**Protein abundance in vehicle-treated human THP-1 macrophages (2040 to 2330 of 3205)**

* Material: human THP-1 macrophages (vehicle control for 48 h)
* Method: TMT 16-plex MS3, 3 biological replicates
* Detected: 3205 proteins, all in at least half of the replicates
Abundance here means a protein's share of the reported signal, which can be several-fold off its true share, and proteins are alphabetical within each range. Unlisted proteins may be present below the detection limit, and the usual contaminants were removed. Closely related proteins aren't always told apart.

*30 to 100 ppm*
Golgi resident protein GCP60 (ACBD3); Low molecular weight phosphotyrosine protein phosphatase (ACP1); Disintegrin and metalloproteinase domain-containing protein 17 (ADAM17); ADP-dependent glucokinase (ADPGK); A-kinase anchor protein 8 (AKAP8); RAC-alpha serine/threonine-protein kinase (AKT1); Methylmalonate-semialdehyde/malonate-semialdehyde dehydrogenase [acylating], mitochondrial (ALDH6A1); Rabankyrin-5 (ANKFY1); AP-3 complex subunit sigma-2 (AP3S2); Armadillo repeat-containing protein 8 (ARMC8); Armadillo-like helical domain-containing protein 3 (ARMH3); Serine-protein kinase ATM (ATM); Sarcoplasmic/endoplasmic reticulum calcium ATPase 3 (ATP2A3); Plasma membrane calcium-transporting ATPase 1 (ATP2B1); ATP synthase F(0) complex subunit k, mitochondrial (ATP5MK); Lipid droplet-regulating VLDL assembly factor AUP1 (AUP1); BAG family molecular chaperone regulator 5 (BAG5); BRCA2 and CDKN1A-interacting protein (BCCIP); Lys-63-specific deubiquitinase BRCC36 (BRCC3); Protein Njmu-R1 (C17orf75); Leydig cell tumor 10 kDa protein homolog (C19orf53); Histone-arginine methyltransferase CARM1 (CARM1); Caspase-4 (CASP4); Chromobox protein homolog 1 (CBX1); Coiled-coil and C2 domain-containing protein 1B (CC2D1B).
Coiled-coil domain-containing protein 124 (CCDC124); Coiled-coil domain-containing protein 43 (CCDC43); CD276 antigen (CD276); CD82 antigen (CD82); Cell division cycle protein 16 homolog (CDC16); Serine/threonine-protein kinase MRCK beta (CDC42BPB); CDP-diacylglycerol--inositol 3-phosphatidyltransferase (CDIPT); Cyclin-dependent kinase 11B (CDK11B); Ceramide synthase 2 (CERS2); Charged multivesicular body protein 1a (CHMP1A); Charged multivesicular body protein 5 (CHMP5); Inhibitor of nuclear factor kappa-B kinase subunit alpha (CHUK); Anamorsin (CIAPIN1); CDGSH iron-sulfur domain-containing protein 2 (CISD2); Citramalyl-CoA lyase, mitochondrial (CLYBL); CCR4-NOT transcription complex subunit 7 (CNOT7); CB1 cannabinoid receptor-interacting protein 1 (CNRIP1); Cytochrome c oxidase assembly factor 3 homolog, mitochondrial (COA3); Conserved oligomeric Golgi complex subunit 3 (COG3); Collagen alpha-3(VI) chain (COL6A3); COMM domain-containing protein 4 (COMMD4); Cytochrome c oxidase subunit 7A2, mitochondrial (COX7A2); Cleavage and polyadenylation specificity factor subunit 6 (CPSF6); Adapter molecule crk (CRK); Casein kinase II subunit alpha' (CSNK2A2).
C-terminal-binding protein 1 (CTBP1); Catenin alpha-1 (CTNNA1); Cytochrome b5 (CYB5A); Cytochrome P450 2S1 (CYP2S1); DDB1- and CUL4-associated factor 1 (DCAF1); DDB1- and CUL4-associated factor 8 (DCAF8); mRNA-decapping enzyme 1A (DCP1A); Protein DDI1 homolog 2 (DDI2); Probable ATP-dependent RNA helicase DDX27 (DDX27); ATP-dependent RNA helicase DDX42 (DDX42); Diacylglycerol O-acyltransferase 1 (DGAT1); 7-dehydrocholesterol reductase (DHCR7); Pre-mRNA-splicing factor ATP-dependent RNA helicase PRP16 (DHX38); Dynein axonemal assembly factor 5 (DNAAF5); DnaJ homolog subfamily A member 3, mitochondrial (DNAJA3); DnaJ homolog subfamily C member 1 (DNAJC1); DnaJ homolog subfamily C member 5 (DNAJC5); 5-hydroxymethyl-dUMP N-hydrolase (DNPH1); Protein dpy-30 homolog (DPY30); Developmentally-regulated GTP-binding protein 2 (DRG2); E3 ubiquitin-protein ligase DTX3L (DTX3L); 3-beta-hydroxysteroid-Delta(8),Delta(7)-isomerase (EBP); Enoyl-CoA delta isomerase 1, mitochondrial (ECI1); Enoyl-CoA delta isomerase 2 (ECI2); Extracellular matrix protein 1 (ECM1).
EH domain-binding protein 1-like protein 1 (EHBP1L1); Probable RNA-binding protein EIF1AD (EIF1AD); Translation initiation factor eIF2B subunit gamma (EIF2B3); Translation initiation factor eIF2B subunit delta (EIF2B4); Eukaryotic translation initiation factor 4E type 2 (EIF4E2); Endoplasmic reticulum-Golgi intermediate compartment protein 1 (ERGIC1); Endoplasmic reticulum-Golgi intermediate compartment protein 3 (ERGIC3); Exocyst complex component 3 (EXOC3); Exosome complex component RRP45 (EXOSC9); Junctional adhesion molecule A (F11R); FAS-associated factor 2 (FAF2); Oxaloacetate tautomerase FAHD2A, mitochondrial (FAHD2A); Protein FAM91A1 (FAM91A1); Protein FAM98B (FAM98B); FYVE, RhoGEF and PH domain-containing protein 3 (FGD3); Pre-mRNA 3'-end-processing factor FIP1 (FIP1L1); Peptidyl-prolyl cis-trans isomerase FKBP1A (FKBP1A); Protein farnesyltransferase subunit beta (FNTB); Glutamate--cysteine ligase regulatory subunit (GCLM); Glucose-induced degradation protein 8 homolog (GID8); Mannose-1-phosphate guanylyltransferase catalytic subunit beta (GMPPB); Golgi membrane protein 1 (GOLM1); GRAM domain-containing protein 4 (GRAMD4); Beta-adrenergic receptor kinase 1 (GRK2); G-rich sequence factor 1 (GRSF1).
General transcription factor IIF subunit 2 (GTF2F2); General transcription factor 3C polypeptide 3 (GTF3C3); Hydroxyacylglutathione hydrolase, mitochondrial (HAGH); Histone acetyltransferase type B catalytic subunit (HAT1); Protein deacetylase HDAC6 (HDAC6); Adenosine 5'-monophosphoramidase HINT2 (HINT2); HLA class I histocompatibility antigen, C alpha chain (HLA-C); Heterogeneous nuclear ribonucleoprotein H2 (HNRNPH2); Homer protein homolog 1 (HOMER1); Heat shock factor-binding protein 1 (HSBP1); Hsp70-binding protein 1 (HSPBP1); Isoamyl acetate-hydrolyzing esterase 1 homolog (IAH1); Interferon-induced 35 kDa protein (IFI35); Intraflagellar transport protein 25 homolog (IFT25); Interleukin-18 (IL18); Alpha-internexin (INA); Integrator complex subunit 14 (INTS14); Integrator complex subunit 2 (INTS2); Inositol 1,4,5-trisphosphate-gated calcium channel ITPR2 (ITPR2); Inositol 1,4,5-trisphosphate receptor-interacting protein (ITPRIP); Isovaleryl-CoA dehydrogenase, mitochondrial (IVD); Bifunctional arginine demethylase and lysyl-hydroxylase JMJD6 (JMJD6); ER lumen protein-retaining receptor 1 (KDELR1); ER lumen protein-retaining receptor 2 (KDELR2); KIF-binding protein (KIFBP).
Importin subunit alpha-7 (KPNA6); Protein KRI1 homolog (KRI1); La-related protein 4B (LARP4B); Galectin-8 (LGALS8); U6 snRNA-associated Sm-like protein LSm6 (LSM6); U6 snRNA-associated Sm-like protein LSm8 (LSM8); Membrane-bound acylglycerophosphatidylinositol O-acyltransferase MBOAT7 (MBOAT7); DNA replication licensing factor MCM3 (MCM3); Major facilitator superfamily domain-containing protein 10 (MFSD10); Mid1-interacting protein 1 (MID1IP1); Ubiquitin carboxyl-terminal hydrolase MINDY-3 (MINDY3); Interstitial collagenase (MMP1); Macrophage metalloelastase (MMP12); Methylmalonyl-CoA mutase, mitochondrial (MMUT); Protein MON2 homolog (MON2); Large ribosomal subunit protein uL11m (MRPL11); Large ribosomal subunit protein uL4m (MRPL4); Small ribosomal subunit protein mS27 (MRPS27); Small ribosomal subunit protein mS31 (MRPS31); Small ribosomal subunit protein uS9m (MRPS9); Ribosome-recycling factor, mitochondrial (MRRF); Protein misato homolog 1 (MSTO1); Cytochrome c oxidase subunit 2 (MT-CO2); Metastasis-associated protein MTA2 (MTA2); Phosphatidylinositol-3,5-bisphosphate 3-phosphatase MTMR14 (MTMR14).
Phosphatidylinositol-3,5-bisphosphate 3-phosphatase MTMR6 (MTMR6); Metaxin-1 (MTX1); Mevalonate kinase (MVK); NEDD8-activating enzyme E1 regulatory subunit (NAE1); ATP-dependent (S)-NAD(P)H-hydrate dehydratase (NAXD); Nck-associated protein 1 (NCKAP1); Neuronal calcium sensor 1 (NCS1); NADH dehydrogenase [ubiquinone] 1 beta subcomplex subunit 10 (NDUFB10); NADH dehydrogenase [ubiquinone] 1 subunit C2 (NDUFC2); Adaptin ear-binding coat-associated protein 2 (NECAP2); Merlin (NF2); Nucleolar protein 11 (NOL11); Nucleolar protein 16 (NOP16); GTPase NRas (NRAS); 5'(3')-deoxyribonucleotidase, cytosolic type (NT5C); NudC domain-containing protein 1 (NUDCD1); NudC domain-containing protein 3 (NUDCD3); Nucleoporin Nup37 (NUP37); Optineurin (OPTN); OTU domain-containing protein 4 (OTUD4); Esterase OVCA2 (OVCA2); Polyadenylate-binding protein 2 (PABPN1); Phosphofurin acidic cluster sorting protein 1 (PACS1); Protein mono-ADP-ribosyltransferase PARP14 (PARP14); Protein mono-ADP-ribosyltransferase PARP4 (PARP4).
Prenylcysteine oxidase 1-like (PCYOX1L); Phosducin-like protein 3 (PDCL3); PDZ and LIM domain protein 4 (PDLIM4); Platelet endothelial cell adhesion molecule (PECAM1); Peflin (PEF1); Proline-, glutamic acid- and leucine-rich protein 1 (PELP1); Peptidyl-prolyl cis-trans isomerase NIMA-interacting 1 (PIN1); Peptidyl-prolyl cis-trans isomerase NIMA-interacting 4 (PIN4); phospholipase A2 inhibitor and Ly6/PLAUR domain-containing protein (PINLYP); Phosphatidylinositol transfer protein alpha isoform (PITPNA); Serine/threonine-protein kinase N1 (PKN1); Protein PML (PML); Protein O-glucosyltransferase 3 (POGLUT3); DNA-directed RNA polymerases I, II, and III subunit RPABC5 (POLR2L); Ribonucleases P/MRP protein subunit POP1 (POP1); Serine/threonine-protein phosphatase 1 regulatory subunit 10 (PPP1R10); Protein phosphatase 1 regulatory subunit 12A (PPP1R12A); Neurabin-2 (PPP1R9B); 5'-AMP-activated protein kinase subunit gamma-1 (PRKAG1); Interferon-inducible double-stranded RNA-dependent protein kinase activator A (PRKRA); Protein PRRC2C (PRRC2C); Proteasome activator complex subunit 4 (PSME4); Small ribosomal subunit protein mS39 (PTCD3); Tyrosine-protein phosphatase non-receptor type 7 (PTPN7); Tyrosine-protein phosphatase non-receptor type 9 (PTPN9).
Putative peptidyl-tRNA hydrolase PTRHD1 (PTRHD1); Pumilio homolog 1 (PUM1); Pseudouridylate synthase 1 homolog (PUS1); Ras-related protein Rab-15 (RAB15); Ras-related protein Rab-35 (RAB35); Ankycorbin (RAI14); Ran-binding protein 3 (RANBP3); Ran-binding protein 6 (RANBP6); Ras-related protein Rap-2b (RAP2B); Splicing factor 45 (RBM17); RNA-binding protein 26 (RBM26); Retinol dehydrogenase 11 (RDH11); Raftlin (RFTN1); Receptor-interacting serine/threonine-protein kinase 1 (RIPK1); E3 ubiquitin-protein ligase RNF123 (RNF123); Rho-associated protein kinase 1 (ROCK1); Regulation of nuclear pre-mRNA domain-containing protein 1B (RPRD1B); Ribonucleoside-diphosphate reductase subunit M2 B (RRM2B); RWD domain-containing protein 1 (RWDD1); Protein S100-A10 (S100A10); Sorting and assembly machinery component 50 homolog (SAMM50); Serine--tRNA ligase, mitochondrial (SARS2); Spliceosome associated factor 3, U4/U6 recycling protein (SART3); Secretory carrier-associated membrane protein 3 (SCAMP3); SCY1-like protein 2 (SCYL2).
Selenoprotein F (SELENOF); O-phosphoseryl-tRNA(Sec) selenium transferase (SEPSECS); Actin-histidine N-methyltransferase (SETD3); SHC-transforming protein 1 (SHC1); Superkiller complex protein 2 (SKIC2); Long-chain fatty acid transport protein 4 (SLC27A4); SLC35A4 upstream open reading frame protein (SLC35A4); Synaptosomal-associated protein 29 (SNAP29); Small nuclear ribonucleoprotein E (SNRPE); NHP2-like protein 1 (SNU13); Sorting nexin-12 (SNX12); Sorting nexin-8 (SNX8); Signal peptidase complex subunit 1 (SPCS1); SPRY domain-containing protein 7 (SPRYD7); Steroid receptor RNA activator 1 (SRA1); SRSF protein kinase 1 (SRPK1); Serine/arginine repetitive matrix protein 2 (SRRM2); Cohesin subunit SA-1 (STAG1); Signal transducer and activator of transcription 2 (STAT2); Stromal interaction molecule 1 (STIM1); Striatin (STRN); Syntaxin-12 (STX12); Sulfotransferase 1A1 (SULT1A1); ATP-dependent RNA helicase SUPV3L1, mitochondrial (SUPV3L1); Transgelin-3 (TAGLN3).
TRAF family member-associated NF-kappa-B activator (TANK); Serine/threonine-protein kinase TAO3 (TAOK3); TBC1 domain family member 8B (TBC1D8B); Testis-expressed protein 10 (TEX10); Cytotoxic granule associated RNA binding protein TIA1 (TIA1); Protein kish-A (TMEM167A); Transmembrane protein 214 (TMEM214); Transmembrane protein 87B (TMEM87B); Mitochondrial import receptor subunit TOM22 homolog (TOMM22); Mitochondrial import receptor subunit TOM6 homolog (TOMM6); Torsin-1A-interacting protein 2 (TOR1AIP2); EKC/KEOPS complex subunit TP53RK (TP53RK); Translocating chain-associated membrane protein 1 (TRAM1); Trafficking protein particle complex subunit 2B (TRAPPC2B); Trafficking protein particle complex subunit 4 (TRAPPC4); Trafficking protein particle complex subunit 5 (TRAPPC5); Telomerase RNA component interacting RNase (TRIR); TSC22 domain family protein 1 (TSC22D1); Tetratricopeptide repeat protein 39B (TTC39B); Thioredoxin-like protein 4A (TXNL4A); Ubiquitin-associated protein 1 (UBAP1); Ubiquitin conjugation factor E4 A (UBE4A); Upstream-binding protein 1 (UBP1); E3 ubiquitin-protein ligase UBR5 (UBR5); UBX domain-containing protein 1 (UBXN1).
Cytochrome b-c1 complex subunit Rieske, mitochondrial (UQCRFS1); Uroporphyrinogen decarboxylase (UROD); U3 small nucleolar RNA-associated protein 15 homolog (UTP15); Deubiquitinating protein VCPIP1 (VCPIP1); Vacuolar ATPase assembly protein VMA12 (VMA12); Vacuolar protein sorting-associated protein 16 homolog (VPS16); WD repeat and FYVE domain-containing protein 1 (WDFY1); WD repeat-containing protein 11 (WDR11); WD repeat-containing protein 47 (WDR47); Methylosome protein WDR77 (WDR77); WD repeat-containing protein 82 (WDR82); DNA repair protein XRCC1 (XRCC1); Protein YIF1A (YIF1A); YTH domain-containing family protein 1 (YTHDF1); Cytoplasmic 60S subunit biogenesis factor ZNF622 (ZNF622); Zinc finger protein ZPR1 (ZPR1).